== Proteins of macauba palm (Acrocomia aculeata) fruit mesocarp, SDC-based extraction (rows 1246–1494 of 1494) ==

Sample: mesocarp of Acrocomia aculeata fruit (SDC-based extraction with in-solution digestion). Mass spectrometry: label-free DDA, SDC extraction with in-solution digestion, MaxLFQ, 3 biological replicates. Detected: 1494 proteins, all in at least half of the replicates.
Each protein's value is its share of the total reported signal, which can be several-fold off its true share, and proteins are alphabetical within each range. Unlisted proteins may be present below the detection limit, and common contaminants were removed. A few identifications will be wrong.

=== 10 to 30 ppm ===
Glycosyl hydrolases family 31 protein (A0A068BG45) from Cocos nucifera; Transcription factor bHLH140 (COCNU_04G012700) from Cocos nucifera; Peroxidase (COCNU_04G012860) from Cocos nucifera; Alanine--glyoxylate aminotransferase 2, mitochondrial (COCNU_04G012960) from Cocos nucifera; Subtilisin-like protease SBT1.2 (COCNU_07G000750) from Cocos nucifera; Vacuolar protein sorting-associated protein 26A (COCNU_11G000940) from Cocos nucifera; Spermidine synthase 1 (COCNU_11G011760) from Cocos nucifera; Alpha,alpha-trehalose-phosphate synthase (COCNU_11G012540) from Cocos nucifera; Auxin-binding protein 4 (COCNU_12G004240) from Cocos nucifera; Probable anion transporter 3, chloroplastic isoform X2 (LOC103695499) from Phoenix dactylifera; pyruvate decarboxylase (LOC103695777) from Phoenix dactylifera; 60S ribosomal protein L13 (LOC103695934) from Phoenix dactylifera; Alpha-mannosidase (LOC103708053) from Phoenix dactylifera; 3,4-dihydroxy-2-butanone kinase (LOC103713200) from Phoenix dactylifera; IAA-amino acid hydrolase ILR1-like 3 (LOC103713646) from Phoenix dactylifera; Elongation factor 1-beta-like (LOC103722852) from Phoenix dactylifera; Heat shock protein 90-6, mitochondrial (LOC105032467) from Elaeis guineensis; 40S ribosomal protein S15 (LOC105033079) from Elaeis guineensis; Monocopper oxidase-like protein SKU5 (LOC105033489) from Elaeis guineensis; 5-methyltetrahydropteroyltriglutamate--homocysteine S-methyltransferase (LOC105035031) from Elaeis guineensis; UPF0664 stress-induced protein C29B12.11c (LOC105035368) from Elaeis guineensis; Amidophosphoribosyltransferase (LOC105035651) from Elaeis guineensis; DNA repair RAD52-like protein 1, mitochondrial (LOC105036234) from Elaeis guineensis; Sucrose-phosphate synthase (LOC105039053) from Elaeis guineensis; S-adenosylmethionine carrier 1, chloroplastic/mitochondrial (LOC105040300) from Elaeis guineensis.
Protein VAC14 homolog (LOC105041105) from Elaeis guineensis; Probable aldo-keto reductase 1 (LOC105042197) from Elaeis guineensis; Uncharacterized protein LOC105042494 (LOC105042494) from Elaeis guineensis; Aldose 1-epimerase (LOC105042723) from Elaeis guineensis; Probable plastid-lipid-associated protein 10, chloroplastic (LOC105043575) from Elaeis guineensis; L-ascorbate peroxidase (LOC105044047) from Elaeis guineensis; Dolichyl-diphosphooligosaccharide--protein glycosyltransferase 48 kDa subunit (LOC105046530) from Elaeis guineensis; GDP-mannose 3,5-epimerase 2 (LOC105046574) from Elaeis guineensis; Peptidyl-prolyl cis-trans isomerase E (LOC105046674) from Elaeis guineensis; DNA-binding protein DDB_G0278111 (LOC105047039) from Elaeis guineensis; Protease Do-like 1, chloroplastic (LOC105047147) from Elaeis guineensis; peptidylprolyl isomerase (LOC105047935) from Elaeis guineensis; Ectonucleotide pyrophosphatase/phosphodiesterase family member 3 (LOC105047967) from Elaeis guineensis; ATP-dependent 6-phosphofructokinase (LOC105049935) from Elaeis guineensis; Succinate dehydrogenase subunit 5, mitochondrial isoform X2 (LOC105051372) from Elaeis guineensis; Calcium-dependent protein kinase 24 isoform X2 (LOC105051871) from Elaeis guineensis; Uncharacterized protein LOC105052325 (LOC105052325) from Elaeis guineensis; Adenosine kinase (LOC105054498) from Elaeis guineensis; phosphoglycerate mutase-like protein 1 (LOC105054533) from Elaeis guineensis; K(+) efflux antiporter 2, chloroplastic (LOC105054820) from Elaeis guineensis; oligopeptidase A (LOC105055389) from Elaeis guineensis; 3-isopropylmalate dehydrogenase (LOC105057764) from Elaeis guineensis; Cytochrome c1-2, heme protein, mitochondrial (LOC105059182) from Elaeis guineensis; Probable polygalacturonase (LOC105059528) from Elaeis guineensis; ribose-phosphate pyrophosphokinase 4-like (LOC120112335) from Phoenix dactylifera.

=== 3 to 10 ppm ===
Eukaryotic translation initiation factor (A0A3B8DFT4) from Cocos nucifera; ATP-dependent Clp protease proteolytic subunit (clpP) from Sabal domingensis; Albumin-2 (COCNU_01G000770) from Cocos nucifera; Putative Bifunctional purine biosynthesis protein PurH (COCNU_01G003450) from Cocos nucifera; aspartate carbamoyltransferase (COCNU_01G004530) from Cocos nucifera; Sucrose-phosphate synthase (COCNU_01G010430) from Cocos nucifera; Aspartate aminotransferase (COCNU_02G001900) from Cocos nucifera; T-complex protein 1 subunit epsilon (COCNU_02G017720) from Cocos nucifera; Cysteine synthase (COCNU_03G000870) from Cocos nucifera; PB1 domain-containing protein (COCNU_03G016340) from Cocos nucifera; Protein TRIGALACTOSYLDIACYLGLYCEROL 2, chloroplastic (COCNU_04G000070) from Cocos nucifera; Thaumatin-like protein 1 (COCNU_04G009630) from Cocos nucifera; NADH dehydrogenase [ubiquinone] 1 alpha subcomplex subunit 8-A (COCNU_04G013550) from Cocos nucifera; Cysteine-rich repeat secretory protein 55 (COCNU_04G015060) from Cocos nucifera; Protein trichome birefringence-like 25 (COCNU_06G003080) from Cocos nucifera; Protein ELC-like (COCNU_06G005020) from Cocos nucifera; Quinone oxidoreductase 1 (COCNU_07G005250) from Cocos nucifera; Receptor-like protein kinase HERK 1 (COCNU_07G008200) from Cocos nucifera; 6-phosphogluconate dehydrogenase, decarboxylating (COCNU_08G005410) from Cocos nucifera; Plant UBX domain-containing protein 8 (COCNU_08G006420) from Cocos nucifera; Carboxypeptidase (COCNU_10G008740) from Cocos nucifera; GINS subunit domain-containing protein (COCNU_11G002860) from Cocos nucifera.
Amidophosphoribosyltransferase (COCNU_11G004040) from Cocos nucifera; Alcohol dehydrogenase (COCNU_11G004430) from Cocos nucifera; peptidylprolyl isomerase (COCNU_11G011250) from Cocos nucifera; Phosphoglycerate kinase (COCNU_12G001050) from Cocos nucifera; Anthranilate phosphoribosyltransferase, chloroplastic (COCNU_13G000320) from Cocos nucifera; Methionine aminotransferase (COCNU_13G004400) from Cocos nucifera; pyruvate decarboxylase (COCNU_14G001460) from Cocos nucifera; Abscisic acid receptor PYL8 (COCNU_14G001660) from Cocos nucifera; chitinase (COCNU_14G001870) from Cocos nucifera; Phosphoglycerate kinase (COCNU_14G011990) from Cocos nucifera; GEM-like protein 5 (COCNU_15G005570) from Cocos nucifera; Xylose isomerase (COCNU_16G002970) from Cocos nucifera; Glycosyltransferase (LOC103696827) from Phoenix dactylifera; Protein LONG AFTER FAR-RED 3 isoform X1 (LOC103701643) from Phoenix dactylifera; Uncharacterized protein LOC103702309 isoform X1 (LOC103702309) from Phoenix dactylifera; Tocopherol cyclase, chloroplastic (LOC103702550) from Phoenix dactylifera; Glycosyltransferase (LOC103702600) from Phoenix dactylifera; Enoyl-[acyl-carrier-protein] reductase, mitochondrial (LOC103702847) from Phoenix dactylifera; Metallothionein-like protein (LOC103703488) from Phoenix dactylifera; Eukaryotic translation initiation factor 3 subunit B (LOC103703565) from Phoenix dactylifera; Pyruvate kinase (LOC103703602) from Phoenix dactylifera; Glutamate dehydrogenase (LOC103704616) from Phoenix dactylifera.
Ras-related protein RABD1-like isoform X1 (LOC103704765) from Phoenix dactylifera; 60S ribosomal protein L6 (LOC103705376) from Phoenix dactylifera; Formamidase-like isoform X2 (LOC103709128) from Phoenix dactylifera; Protein IN2-1 homolog B-like (LOC103709917) from Phoenix dactylifera; GEM-like protein 1 (LOC103711009) from Phoenix dactylifera; ATP-dependent 6-phosphofructokinase (LOC103711210) from Phoenix dactylifera; Alpha-glucan water dikinase, chloroplastic isoform X1 (LOC103711572) from Phoenix dactylifera; 4-alpha-glucanotransferase (LOC103711711) from Phoenix dactylifera; Succinate--CoA ligase (LOC103712074) from Phoenix dactylifera; D-aminoacyl-tRNA deacylase (LOC103712758) from Phoenix dactylifera; Prohibitin (LOC103717159) from Phoenix dactylifera; Chaperone protein ClpB1 (LOC103717858) from Phoenix dactylifera; Uncharacterized protein LOC103718577 (LOC103718577) from Phoenix dactylifera; 5'-nucleotidase SurE (LOC103718615) from Phoenix dactylifera; Probable nucleoredoxin 2 (LOC103719108) from Phoenix dactylifera; ribose-5-phosphate isomerase (LOC103719901) from Phoenix dactylifera; Acyl transferase 5-like (LOC103720903) from Phoenix dactylifera; Nudix hydrolase 26, chloroplastic-like isoform X1 (LOC103721004) from Phoenix dactylifera; allantoinase (LOC103721871) from Phoenix dactylifera; Endoglucanase (LOC103723426) from Phoenix dactylifera; 4-coumarate--CoA ligase (LOC105032483) from Elaeis guineensis; Subtilisin-like protease SBT1.7 (LOC105033247) from Elaeis guineensis.
Cysteine synthase (LOC105033394) from Elaeis guineensis; Ubiquitin carboxyl-terminal hydrolase (LOC105034118) from Elaeis guineensis; Caffeoylshikimate esterase (LOC105034148) from Elaeis guineensis; Probable membrane-associated 30 kDa protein, chloroplastic (LOC105035312) from Elaeis guineensis; Monosaccharide-sensing protein 2 isoform X1 (LOC105035825) from Elaeis guineensis; UDP-D-apiose/UDP-D-xylose synthase 2 (LOC105036181) from Elaeis guineensis; Stress-related protein (LOC105036311) from Elaeis guineensis; Cytochrome c (LOC105036392) from Elaeis guineensis; Allene oxide synthase 1, chloroplastic (LOC105036431) from Elaeis guineensis; Ubiquitin carboxyl-terminal hydrolase (LOC105038092) from Elaeis guineensis; Alcohol dehydrogenase 3 (LOC105038502) from Elaeis guineensis; Ras-related protein RABA2a (LOC105038554) from Elaeis guineensis; Ras GTPase-activating protein-binding protein 1 (LOC105038866) from Elaeis guineensis; Ubiquitin-conjugating enzyme E2-17 kDa (LOC105039009) from Elaeis guineensis; Protein CREG1 (LOC105039145) from Elaeis guineensis; outer envelope protein 80, chloroplastic-like (LOC105039482) from Elaeis guineensis; shikimate dehydrogenase (NADP(+)) (LOC105039821) from Elaeis guineensis; Galactokinase isoform X2 (LOC105039960) from Elaeis guineensis; AP complex subunit sigma (LOC105040080) from Elaeis guineensis; Clavaminate synthase-like protein At3g21360 (LOC105040526) from Elaeis guineensis; Ras-related protein RABB1c (LOC105040572) from Elaeis guineensis; Ras-related protein RIC2 (LOC105040589) from Elaeis guineensis.
Probable tocopherol cyclase, chloroplastic isoform X1 (LOC105040851) from Elaeis guineensis; ABC transporter G family member 7 (LOC105041175) from Elaeis guineensis; Protein SUPPRESSOR OF K(+) TRANSPORT GROWTH DEFECT 1 (LOC105041283) from Elaeis guineensis; Uncharacterized protein At4g08330, chloroplastic (LOC105042563) from Elaeis guineensis; Monothiol glutaredoxin-S11 (LOC105042848) from Elaeis guineensis; glutathione transferase (LOC105043368) from Elaeis guineensis; Trehalase (LOC105043432) from Elaeis guineensis; ATP-dependent zinc metalloprotease FTSH 2, chloroplastic (LOC105043631) from Elaeis guineensis; TOM1-like protein 1 (LOC105043956) from Elaeis guineensis; Protein TOC75-3, chloroplastic (LOC105044361) from Elaeis guineensis; asparagine--tRNA ligase (LOC105045391) from Elaeis guineensis; Pectinesterase (LOC105045622) from Elaeis guineensis; Enoyl-[acyl-carrier-protein] reductase, mitochondrial (LOC105045788) from Elaeis guineensis; SAM50-like protein SPAC17C9.06 (LOC105045865) from Elaeis guineensis; 60S ribosomal protein L24 (LOC105046080) from Elaeis guineensis; Guanine nucleotide-binding protein subunit beta-like protein A (LOC105046778) from Elaeis guineensis; Protein-lysine N-methyltransferase LOC105047060 (LOC105047060) from Elaeis guineensis; Reticulon-4-interacting protein 1, mitochondrial (LOC105047254) from Elaeis guineensis; Vesicle transport v-SNARE 13 isoform X1 (LOC105047636) from Elaeis guineensis; Heme-binding protein 2 (LOC105048157) from Elaeis guineensis; Tetraketide alpha-pyrone reductase 2 (LOC105048448) from Elaeis guineensis; U6 snRNA-associated Sm-like protein LSm5 (LOC105049144) from Elaeis guineensis.
Uncharacterized acetyltransferase At3g50280 (LOC105049296) from Elaeis guineensis; Actin-2 (LOC105049442) from Elaeis guineensis; Sucrose-phosphate synthase (LOC105049657) from Elaeis guineensis; Polyadenylate-binding protein (LOC105050147) from Elaeis guineensis; Trafficking protein particle complex subunit 6b (LOC105050664) from Elaeis guineensis; Plasma membrane ATPase (LOC105050809) from Elaeis guineensis; Protein BONZAI 1 (LOC105051134) from Elaeis guineensis; 12-oxophytodienoate reductase 1 (LOC105051588) from Elaeis guineensis; Protein phosphatase methylesterase 1 (LOC105051665) from Elaeis guineensis; Delta-1-pyrroline-5-carboxylate synthase (LOC105052168) from Elaeis guineensis; Disulfide-isomerase-like protein (LOC105052579) from Elaeis guineensis; 12-oxophytodienoate reductase 7 (LOC105053093) from Elaeis guineensis; Mediator of RNA polymerase II transcription subunit 36a (LOC105053596) from Elaeis guineensis; Thaumatin-like protein 1b (LOC105053636) from Elaeis guineensis; phosphoenolpyruvate carboxykinase (ATP) (LOC105053842) from Elaeis guineensis; Mitochondrial pyruvate carrier (LOC105053906) from Elaeis guineensis; Probable acetyltransferase NATA1-like (LOC105054702) from Elaeis guineensis; Stomatin-like protein 2, mitochondrial (LOC105054939) from Elaeis guineensis; Uncharacterized protein LOC105054982 isoform X1 (LOC105054982) from Elaeis guineensis; Pyruvate kinase (LOC105055006) from Elaeis guineensis; Eukaryotic initiation factor 4A-3 (LOC105055377) from Elaeis guineensis; Branched-chain-amino-acid aminotransferase (LOC105055889) from Elaeis guineensis.
MFP1 attachment factor 1-like (LOC105056140) from Elaeis guineensis; Ribose-phosphate pyrophosphokinase 4 isoform X2 (LOC105056221) from Elaeis guineensis; 60S ribosomal protein L34 (LOC105056587) from Elaeis guineensis; Malignant T-cell-amplified sequence 1 homolog (LOC105057460) from Elaeis guineensis; dihydroxy-acid dehydratase (LOC105059042) from Elaeis guineensis; Proteasome subunit beta (LOC105059489) from Elaeis guineensis; Haloacid dehalogenase-like hydrolase domain-containing protein 3 (LOC105059897) from Elaeis guineensis; 26S proteasome non-ATPase regulatory subunit 9 (LOC105060179) from Elaeis guineensis; Serine/threonine-protein phosphatase 2A 65 kDa regulatory subunit A beta isoform (LOC105060308) from Elaeis guineensis; Acetyl-coenzyme A synthetase (LOC105060336) from Elaeis guineensis; 60 kDa jasmonate-induced protein (LOC105060625) from Elaeis guineensis; Monooxygenase 2-like (LOC120105575) from Phoenix dactylifera; Ras-related protein RIC2-like (LOC120111938) from Phoenix dactylifera.

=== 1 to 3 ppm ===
phosphopyruvate hydratase (COCNU_01G008930) from Cocos nucifera; NADH-ubiquinone oxidoreductase (COCNU_02G005080) from Cocos nucifera; Transmembrane emp24 domain-containing protein p24delta9 (COCNU_02G007870) from Cocos nucifera; Subtilisin-like protease SBT1.5 (COCNU_07G003930) from Cocos nucifera; Putative ABC transporter C family member 5 (COCNU_09G009220) from Cocos nucifera; Putative universal stress protein PHOS32 (COCNU_12G002970) from Cocos nucifera; non-reducing end alpha-L-arabinofuranosidase (COCNU_12G005280) from Cocos nucifera; NADH dehydrogenase [ubiquinone] iron-sulfur protein 7, mitochondrial (COCNU_14G003250) from Cocos nucifera; ribose-phosphate diphosphokinase (LOC103697673) from Phoenix dactylifera; Peroxidase (LOC103701240) from Phoenix dactylifera; 12-oxophytodienoate reductase 4 (LOC103701623) from Phoenix dactylifera; UDP-rhamnose:rhamnosyltransferase 1 (LOC103706572) from Phoenix dactylifera.
Mitochondrial dicarboxylate/tricarboxylate transporter DTC (LOC103707331) from Phoenix dactylifera; Protein P21-like (LOC103709832) from Phoenix dactylifera; Glucan endo-1,3-beta-D-glucosidase-like (LOC103710106) from Phoenix dactylifera; Phosphoglycerate mutase-like protein AT74H isoform X2 (LOC103712214) from Phoenix dactylifera; Uncharacterized protein LOC103718651 (LOC103718651) from Phoenix dactylifera; Probable aspartic proteinase GIP2 (LOC103722096) from Phoenix dactylifera; Proteasome subunit beta (LOC103722109) from Phoenix dactylifera; peptidylprolyl isomerase (LOC105032408) from Elaeis guineensis; Cell division protein FtsZ homolog 2-1, chloroplastic (LOC105033038) from Elaeis guineensis; Co-chaperone protein p23 (LOC105033771) from Elaeis guineensis; Serine/threonine-protein phosphatase (LOC105034019) from Elaeis guineensis; Beta-galactosidase (LOC105036469) from Elaeis guineensis.
DEAD-box ATP-dependent RNA helicase 56 isoform X1 (LOC105038077) from Elaeis guineensis; ADP-ribosylation factor 1 isoform X2 (LOC105039247) from Elaeis guineensis; Dihydrolipoyl dehydrogenase (LOC105040020) from Elaeis guineensis; Uncharacterized protein LOC105041762 isoform X2 (LOC105041762) from Elaeis guineensis; ABC transporter I family member 6, chloroplastic (LOC105044852) from Elaeis guineensis; Adenylosuccinate lyase (LOC105044982) from Elaeis guineensis; Beta-glucosidase 22 isoform X1 (LOC105045203) from Elaeis guineensis; Pyruvate kinase (LOC105046576) from Elaeis guineensis; Actin-interacting protein 1-2 (LOC105048452) from Elaeis guineensis; Alanine--glyoxylate aminotransferase 2 homolog 1, mitochondrial (LOC105048590) from Elaeis guineensis; Annexin (LOC105048620) from Elaeis guineensis; Obg-like ATPase 1 (LOC105049086) from Elaeis guineensis.
glucose-6-phosphate 1-epimerase (LOC105050388) from Elaeis guineensis; Leucine aminopeptidase 1 (LOC105050732) from Elaeis guineensis; Protoporphyrinogen oxidase (LOC105051395) from Elaeis guineensis; Cysteine synthase (LOC105051492) from Elaeis guineensis; E3 ubiquitin-protein ligase RGLG2 (LOC105052970) from Elaeis guineensis; V-type proton ATPase subunit (LOC105054220) from Elaeis guineensis; Long-chain-alcohol oxidase (LOC105054470) from Elaeis guineensis; Adenylate kinase isoenzyme 6 homolog (LOC105055136) from Elaeis guineensis; Puromycin-sensitive aminopeptidase isoform X2 (LOC105055608) from Elaeis guineensis; Peptidyl-prolyl cis-trans isomerase (LOC105059358) from Elaeis guineensis; Probable serine/threonine-protein kinase PBL19 isoform X1 (LOC105059599) from Elaeis guineensis; Glyceraldehyde-3-phosphate dehydrogenase (LOC105059882) from Elaeis guineensis.
Cytochrome b-c1 complex subunit Rieske, mitochondrial (LOC105060386) from Elaeis guineensis; Ras-related protein Rab5A isoform X1 (LOC105060567) from Elaeis guineensis.

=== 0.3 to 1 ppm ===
Protein RALF-like 33 (COCNU_04G010060) from Cocos nucifera; 14-3-3-like protein (LOC105035059) from Elaeis guineensis; V-type proton ATPase subunit C (LOC105047689) from Elaeis guineensis; Ethylene-responsive transcription factor ERF113 (LOC105051098) from Elaeis guineensis.